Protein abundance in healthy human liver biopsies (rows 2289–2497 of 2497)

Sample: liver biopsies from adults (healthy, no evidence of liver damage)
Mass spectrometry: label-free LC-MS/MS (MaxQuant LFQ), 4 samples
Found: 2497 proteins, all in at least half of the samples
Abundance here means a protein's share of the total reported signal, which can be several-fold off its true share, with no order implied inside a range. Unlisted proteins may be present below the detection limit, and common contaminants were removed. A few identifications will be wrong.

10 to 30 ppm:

ANK1
ANKRD28
APBB2
APPL1
ARHGAP17
ARL8A
ATE1
ATP13A1
ATP6V0D1
ATXN2L
BABAM1
BAG2
BRCC3
BSDC1
C7
CASP1
CCAR1
CDS2
CIAO2B
CPQ
CUL2
CWF19L1
CYP2C19
DFFA
DNAJC1
DNAJC9
DTX3L
EIF4G2
ELP2
ENPP1
ESYT2
F13A1
FABP3
FAM241A
FAM98C
FGD4
FNDC3A
FTSJ3
G6PD
GALK2
GLG1
GPAM
GSTM2
H1-2/H1-4/H1-3
HDHD5
HEPACAM
HTATSF1
HTT
INTS3
ITPRID2
JPT2
KDSR
LAMB2
LAMC1
LARP4
LIPA
MAP2
MAP2K4
MCAT
MEMO1
MTM1
MTREX
MYH11
NFKB1
NIBAN2
NUDT9
NUP153
ORMDL3
PARP4
PCYT1A/PCYT1B
PDS5B
PKP2
PLSCR4
PLXNB2
PPFIBP1
PPP6R3
PRKCA
PROC
PROS1
PXN
RAB3GAP1
RAB9A
RABEP2
RBM15
RBM17
RNF170
RPL29
S100A6
SART3
SERPINB1
SLCO2B1
SQSTM1
SRSF10
SULT1A4/SULT1A3
TAOK3
TBC1D10B
TMX2
TOP2B
TRA2B
UBE4A
VCPIP1
WASF2
WASHC4
WIPF2
ZC3HAV1
ZFR

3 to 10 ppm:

AARS2
ABCC6
ABLIM3
AGRN
AKR1B10/AKR1B15
APBB1IP
APP
AQR
ARHGAP12
ATL2
ATRX
BAG1
BPGM
BTD
CAPG
CDC42EP4
CDKN2AIP
CHD4
CHORDC1
CNBP
COBL
COL4A1
COL4A3BP
CPD
CRB3
CYP3A5
DCN
DDX23
DNAJB4
DNAJC13
DNAJC7
DOCK1
DPYSL3
DTNB
DUT
EVL
EXOC3L4
EXOC4
FAM234A
FBLN2
FNBP1L
GAP43
GIPC2
GOLGA1
HABP2
HSBP1
IGFALS
IGFBP4
IGFBP7
IGH@
KLC1
LARP7
LTBP1
ME1
MPRIP
MRPL4
NAGS
NCBP2
NCKAP1
NMNAT1
NPL
NUB1
PAF1
PDLIM3
PELP1
PLIN1
PLPP1
PNPLA6
PNPT1
POSTN
PPAT
PPFIBP2
PPP1R18
PSME3
PTPRF
RANBP10
RARS2
RCSD1
RDH13
SMARCC2
SOWAHC
SP100
SQLE
SSBP1
SUPT5H
TCF25
TGOLN2
THBS1
TMOD1
TP53I3
VCAN
VPS26C

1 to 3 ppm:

ARFGAP3
DDX24
DNAJB2
GTF2F1
HRC
LTBP2
MCM6
VWF
YBX3
ZC3H13
ZFPL1